**Polar metabolites in cecal contents of chow-fed 129S1/SvImJ mice**

Cecal contents were taken from 129S1/SvImJ mice kept on a standard grain-based chow, after a 2-hour fast. The cecum is where much of the mouse gut microbiota ferments undigested food, so its contents mix dietary, host and bacterial compounds. Organic acids, sugars, nucleotides and bile acids were measured by HILIC LC-MS in negative ion mode.

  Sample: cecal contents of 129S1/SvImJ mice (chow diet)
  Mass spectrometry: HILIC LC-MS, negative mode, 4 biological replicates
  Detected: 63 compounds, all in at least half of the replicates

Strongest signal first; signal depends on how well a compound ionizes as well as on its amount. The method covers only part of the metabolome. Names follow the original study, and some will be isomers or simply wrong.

  Hypoxanthine
  Inosine
  Chenodeoxycholic acid
  Uracil
  Hexose
  Taurocholic acid
  4-Pyridoxic acid
  Uridine
  Nicotinic acid
  Xanthine
  Succinic acid
  Fructose 6-phosphate
  Guanosine
  Lithocholic acid
  Sorbitol
  Thymine
  Lactose
  2-Hydroxyglutaric acid
  Cytidine
  Malic acid
  3-Hydroxybenzoic acid
  Taurodeoxycholic acid or Taurochenodeoxycholic acid
  Pantothenic acid
  Sucrose
  Citric acid
  Lactic acid
  4-Hydroxybenzaldehyde
  2-Oxoglutaric acid
  Guanine
  Cholic acid
  Glucuronic acid
  Gentisic acid
  Fumaric acid or Maleic acid
  Adenine
  Glycerol 3-phosphate
  dCMP
  Nicotinic acid mononucleotide
  Pentose phosphate
  Oxalic acid
  Orotic acid
  Uric acid
  Quinolinic acid
  CMP
  4-Hydroxyphenylpyruvic acid
  Erythrose 4-phosphate
  dTMP
  3-Hydroxybutyric acid
  Xanthurenic acid
  AMP
  Aminoadipic acid
  3-Methyladipic acid or Pimelic acid
  Adipic acid
  Glycocholic acid
  2-Hydroxybutyric acid
  Hydroxyphenylacetic acid
  Isocitric acid
  ADP
  Cystathionine
  FMN
  Phosphotyrosine
  NAD+
  Kynurenine
  Propionic acid

Hypoxanthine, inosine and uracil, which come from purine and pyrimidine metabolism, lead the list, together with the bile acid chenodeoxycholic acid and hexose sugars. Because compounds differ in ionization efficiency, the ranking is only a rough guide to relative amounts.